## Cytochrome P450 subfamily IIIA polypeptide 22 isoform 1 (CYP3A22), Sus scrofa

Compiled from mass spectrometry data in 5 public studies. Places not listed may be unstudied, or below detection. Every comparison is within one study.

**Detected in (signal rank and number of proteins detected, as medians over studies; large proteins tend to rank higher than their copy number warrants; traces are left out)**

- pancreas	no. 1900 of 6000 (1 study)
- liver	no. 1600 of 3700 (2 studies, 120 to 3100)

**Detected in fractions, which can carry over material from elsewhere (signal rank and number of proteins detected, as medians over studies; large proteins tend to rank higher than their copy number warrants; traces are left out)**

- liver, microsomes	no. 80 of 1000 (2 studies, 10 to 150)

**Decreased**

- liver microsomes of Göttingen minipigs | postnatal day 28 vs adult | 2.5× (n=4)
- liver microsomes of Göttingen minipigs | postnatal day 7 vs adult | 4.9× (n=4)
- liver microsomes of Göttingen minipigs | postnatal day 3 vs adult | 8.8× (n=4)
- liver microsomes of Göttingen minipigs | postnatal day 1 vs adult | 11× (n=4)
- liver microsomes of Göttingen minipigs | gestational day 108 vs adult | 14× (n=4)